== ACYP1, Acylphosphatase-1 in Bos taurus [P41500] ==

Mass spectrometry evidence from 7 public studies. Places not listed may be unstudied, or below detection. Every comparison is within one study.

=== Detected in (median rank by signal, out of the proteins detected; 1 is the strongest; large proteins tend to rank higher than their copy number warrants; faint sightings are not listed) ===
- vitreous humor; rank 240 of 1200 (1 study)
- sperm; rank 680 of 2000 (2 studies, 600 to 770)
- anterior pituitary; rank 1200 of 3800 (1 study)
- MDBK cells (Bos taurus with Caprine alphaherpesvirus 1); rank 1900 of 3100 (1 study)
- MDBK cells; rank 2000 of 3100 (1 study)
- arcuate nucleus; rank 2600 of 4300 (1 study)
- kidney; rank 3300 of 5200 (1 study)